# Mus musculus Cysteine and glycine-rich protein 3 (Csrp3) [P50462]

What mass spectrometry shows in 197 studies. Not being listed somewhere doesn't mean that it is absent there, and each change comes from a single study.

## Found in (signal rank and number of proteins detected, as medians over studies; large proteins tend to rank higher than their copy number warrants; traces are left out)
- muscle-tendon junction; no. 46 of 3400 (1 study)
- left ventricle; no. 110 of 4700 (6 studies, 46 to 590)
- cardiac outflow tract; no. 130 of 6200 (1 study)
- right ventricle; no. 130 of 4800 (4 studies, 100 to 380)
- heart left ventricle; no. 100 of 2500 (8 studies, middle half 81 to 160)
- heart; no. 130 of 3300 (40 studies, middle half 92 to 190)
- flexor digitorum brevis muscle; no. 100 of 1700 (1 study)
- right atrium; no. 200 of 5500 (2 studies, 160 to 240)
- left atrium; no. 210 of 5300 (2 studies, 150 to 270)
- soleus muscle; no. 170 of 3500 (8 studies, middle half 140 to 280)
- tendon; no. 200 of 3600 (1 study)
- heart infarct border zone; no. 220 of 2900 (1 study)
- cardiomyocytes; no. 200 of 1600 (4 studies, 150 to 220)
- embryonic heart ventricle; no. 150 of 500 (1 study)
- thoracic aorta; no. 700 of 7900 (1 study)
- diaphragm; no. 620 of 6100 (1 study)
- skeletal muscle fibers; no. 370 of 1500 (3 studies, 330 to 1100)
- tenocytes; no. 910 of 6200 (1 study)
- quadriceps muscle; no. 820 of 4000 (3 studies, 700 to 2300)
- muscle; no. 780 of 3500 (1 study)
- gastrocnemius muscle; no. 840 of 3100 (6 studies, 400 to 1700)
- aortic root; no. 800 of 2400 (1 study)
- skeletal muscle; no. 930 of 3200 (13 studies, middle half 350 to 1100)
- reticulocytes; no. 900 of 1900 (1 study)
- forepaw; no. 1200 of 3500 (1 study)
- C2C12 myotubes; no. 1400 of 3700 (4 studies, 450 to 2100)
- back skin; no. 1400 of 3600 (1 study)
- intestine; no. 2200 of 7800 (2 studies, 1700 to 2700)
- tibialis anterior muscle; no. 1100 of 1900 (4 studies, 390 to 1200)
- lung tumor; no. 1700 of 4400 (1 study)
- triceps brachii muscle; no. 1200 of 2000 (1 study)
- lung; no. 2000 of 5800 (15 studies, middle half 1700 to 2700)
- muscle stem cells; no. 2300 of 6900 (1 study)
- epididymal white adipose tissue; no. 2400 of 6100 (2 studies, 1600 to 3100)
- bEnd.3 cells; no. 2300 of 5600 (1 study)
- liver; no. 2300 of 5200 (60 studies, middle half 1700 to 2900)
- brown adipose tissue; no. 2700 of 6000 (3 studies, 1100 to 3800)
- primary hepatocytes; no. 2500 of 4900 (2 studies, 2300 to 2600)
- activated splenocytes; no. 2800 of 5000 (1 study)
- blood basophils; no. 2600 of 3700 (1 study)
- retina; no. 3300 of 6100 (2 studies, 2900 to 3700)
- hepatocytes; no. 3500 of 6600 (3 studies, 1400 to 4200)
- spleen; no. 4200 of 7900 (2 studies)
- primary myoblasts; no. 3800 of 6000 (1 study)
- brain; no. 5400 of 9400 (3 studies, 3000 to 6200)

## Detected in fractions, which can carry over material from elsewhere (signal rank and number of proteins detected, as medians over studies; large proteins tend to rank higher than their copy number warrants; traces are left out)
- heart left ventricle, soluble fraction; no. 99 of 3800 (1 study)
- heart, membranes; no. 200 of 3800 (2 studies, 160 to 240)
- heart, decellularized extracellular matrix; no. 200 of 2600 (1 study)
- blood plasma, extracellular vesicles; no. 160 of 1500 (1 study)
- heart, mitochondria; no. 220 of 1900 (4 studies, 120 to 350)
- heart, integral membranes; no. 290 of 1100 (1 study)
- skeletal muscle, cytosol; no. 420 of 1500 (1 study)

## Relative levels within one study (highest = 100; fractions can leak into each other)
- left ventricle 100, right ventricle 81, right atrium 40, left atrium 39
- heart 100, spleen 14, cerebellum 13, telencephalon 12, down to lung 8
- liver 100, brain 30, kidney 9
- liver 100, brain 47, kidney 13
- heart 100, skeletal muscle 4
- paw skin 100, sciatic nerve 25

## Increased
- brown adipose tissue of adult male C57BL/6J mice; diet-induced obesity (high-fat diet) vs normal chow control: 4.2× (n=6)
- hearts of 26-day-old Bud23 fl/fl mice; Bud23 knockout (Mck-Cre) vs Cre-negative littermate control: 1.9× (n=3)
- kidney of mice with hepatocyte-specific Uox deletion and control mice; liver-specific Uox knockout vs control: 1.7× (n=6)
- liver of BALB/c nude mice; SEKI melanoma xenograft cachexia vs tumour-free controls, males: 1.3× (n=2)
- liver of male C57BL/6 mice; NPLC0393 vs no NPLC0393, both with CCl4: 1.9× (n=3)
- liver of C57BL/6J mice; 4 weeks vs 1 week of age: 9.8× (n=10)
- liver of female Lal-/- (lysosomal acid lipase-deficient) mice; lanifibranor (30 mg/kg, 21 days) vs vehicle: 2.9× (n=4)
- liver of adult male CD2F1 mice; C26 tumour-bearing cachexia vs PBS control, both vehicle-treated: 1.5× (n=4)
- liver of mice; high-fat diet vs normal chow diet: 2× (n=8)
- skeletal muscle of C57BL/6N mice; CAG-TFAM overexpression vs control: 4.2× (n=4)
- soleus muscle of adult male C57BL/6J mice; hypergravity (3 g) vs normal gravity (1 g): 2.5× (n=5)
- spleen of C57BL/6J mice; 4 weeks vs 1 week of age: 2.2× (n=10)

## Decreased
- C2C12 mouse myotubes; T-cadherin siRNA vs control siRNA: 1.9× (n=4)
- C2C12 mouse myotubes; sorafenib vs DMSO: 3.3× (n=3)
- forepaws of mice; RDEB vs wild type, 10 weeks old: 3.7× (n=3)
- gastrocnemius muscle of adult male mice; muscle-specific Taz knockout vs wild type, both on high-fat control diet: 1.5× (n=5)
- ultrapure mitochondria isolated from hearts of 17-week-old mice; Ssbp1 knockout vs control: 2.1× (n=5)
- heart tissue of mice; heterozygous Chchd10 mutant knock-in vs wild type: 1.5× (n=4)
- Percoll-purified mitochondria from hearts of mice; Polrmt knockout vs control: 2.4× (n=9)
- Lin-negative leukemia stem cells sorted from spleens of leukemic mice; Slc6a6 (TauT) knockout vs wild type: 3.4× (n=5)
- liver of male C57BL/6 mice; CCl4 vs olive oil control: 3.1× (n=3)
- livers of adult female mice after 24 h fasting; hepatocyte Tsc1 knockout with RagA GTP vs wild type: 2.8× (n=4)
- cytoplasmic fraction of livers from 3-month-old C57BL/6 mice; hepatocyte-specific Atg7 knockout vs control: 3.4×
- liver of mice; partial hepatectomy vs control: 1.7× (n=7)
- lung of adult C57BL/6J mice; Adh5 knockout vs wild type, both bleomycin-treated: 1.4× (n=3)
- primary hepatocytes isolated from liver of adult male C57BL/6NTac mice and 2D-cultured vs liver of adult male C57BL/6NTac mice; 24 h 2D culture of primary hepatocytes vs whole liver: 2.7× (n=8)
- right ventricle of mice; Pkp2 conditional knockout vs control: 1.3× (n=5)
- tibialis anterior skeletal muscle of adult mice; p300/CBP double knockout (day 3) vs wild type: 1.9× (n=3)

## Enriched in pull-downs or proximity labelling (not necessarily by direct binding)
- anti-PROX1 and control IgG chromatin pull-downs from crosslinked nuclear extracts of liver of adult C57BL/6N mice; PROX1 pull-down vs control IgG: quantified only in PROX1 (n=4)

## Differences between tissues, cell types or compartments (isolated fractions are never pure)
- Mus musculus; heart vs skeletal muscle: 8.8× higher (n=4)
- Mus musculus; kidney vs brain: 3.5× lower (n=2)
- Mus musculus; kidney vs brain: 3.8× lower (n=2)
- Mus musculus nuclear extract; kidney vs liver, ZT4: quantified only in Liver ZT4 (n=3)
- Mus musculus nuclear extract; kidney vs liver, ZT7: quantified only in Liver ZT7 (n=3)
- heart tissue of mice; left atrium vs left ventricle: 2.6× lower (n=3)
- Mus musculus; liver vs brain: 3.3× higher (n=2)
- Mus musculus; liver vs brain: 2.1× higher (n=2)
- Mus musculus nuclear extract; lung vs liver, ZT7: 4.8× lower (n=3)
- heart tissue of mice; right atrium vs right ventricle: 2× lower (n=3)
- soleus muscle of mice, dissected into parts; tendon vs central muscle: 4.6× lower (n=4)
- soleus muscle of mice, dissected into parts; tendon vs muscle-tendon junction: 4.2× lower (n=4)

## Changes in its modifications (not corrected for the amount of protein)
- S95 phosphorylation (P50462): hearts of 15-week-old male FVB mice; ERRα knockout vs wild type: 2.4× lower (n=5)
- S95 phosphorylation (P50462): hearts of 15-week-old male FVB mice; ErbB2 knock-in with ERRα knockout vs wild type: 2.1× lower (n=5)